## Arabidopsis thaliana At3g01800 Ribosome-recycling factor, chloroplastic

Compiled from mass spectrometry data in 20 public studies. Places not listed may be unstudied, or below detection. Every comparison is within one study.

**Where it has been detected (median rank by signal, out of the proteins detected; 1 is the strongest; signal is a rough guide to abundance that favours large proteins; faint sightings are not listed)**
- mature pollen — rank 740 of 3700 (1 study)
- embryo — rank 600 of 1900 (1 study)
- cell suspension culture — rank 1200 of 4800 (1 study)
- cultured cells — rank 1600 of 3500 (3 studies, 1600 to 2300)
- whole plant — rank 3500 of 6500 (3 studies, 2300 to 4000)
- seedling — rank 3700 of 6000 (6 studies, 1200 to 4300)
- root — rank 4600 of 7300 (2 studies, 3700 to 5400)

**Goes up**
- ciaf1-1 mutant vs wild type Col-0 — leaves of mature rosette of Arabidopsis thaliana — 1.4-fold (n=2)
- imbibed (48 h) vs after-ripened seeds, monosomal fraction — seeds of Arabidopsis thaliana accession Cvi-0 — 1.8-fold (n=3)

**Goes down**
- 24 h white light vs 0 h (etiolated) — whole seedlings of Arabidopsis thaliana Col-0 grown 3 days in the dark — 1.7-fold (n=3)

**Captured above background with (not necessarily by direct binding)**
- MTF BirA mitochondrial pull-down vs wild-type control pull-down — streptavidin pull-downs of mitochondria from Arabidopsis thaliana root cell cultures — 2.3-fold (n=3)
- mRACE pull-down of MTF-labelled mitochondria vs wild-type negative control, root cultures — mRACE affinity purifications from Arabidopsis thaliana root cultures — 2.4-fold (n=3)